== Cytochrome P450 4A12 (Cyp4a12), Rattus norvegicus ==

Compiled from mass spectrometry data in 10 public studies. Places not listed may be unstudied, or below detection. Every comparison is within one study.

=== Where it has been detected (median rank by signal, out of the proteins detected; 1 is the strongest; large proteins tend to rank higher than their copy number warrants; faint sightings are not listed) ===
* glomerulus	#490 of 6200 (1 study)
* kidney tubules	#520 of 5900 (1 study)
* kidney	#830 of 4000 (6 studies, 350 to 1700)
* INS-1 cells	#2400 of 5000 (1 study)
* prostate	#2200 of 3900 (1 study)
* INS-1 832/13 cells	#2100 of 3200 (1 study)

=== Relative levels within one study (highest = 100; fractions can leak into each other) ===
* kidney 100, liver 24
* kidney 100

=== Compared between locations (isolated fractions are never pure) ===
* Rattus norvegicus; kidney vs lung: 16× higher (n=8, technical repeats)
* Rattus norvegicus; liver vs brain: quantified only in liver (n=8, technical repeats)
* Rattus norvegicus; lung vs kidney: quantified only in kidney (n=4)